== Sus scrofa XP_020928151.1, myopalladin isoform X1 ==

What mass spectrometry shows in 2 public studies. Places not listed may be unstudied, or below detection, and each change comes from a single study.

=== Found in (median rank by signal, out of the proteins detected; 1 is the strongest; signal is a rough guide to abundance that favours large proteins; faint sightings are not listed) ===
biceps femoris muscle: no. 270 of 910 (1 study)
triceps brachii muscle: no. 300 of 950 (1 study)
skeletal muscle: no. 420 of 1800 (2 studies, 400 to 450)
skeletal muscle (thigh): no. 490 of 1700 (1 study)
skeletal muscle (upper arm): no. 470 of 1600 (1 study)
heart: no. 880 of 1700 (1 study)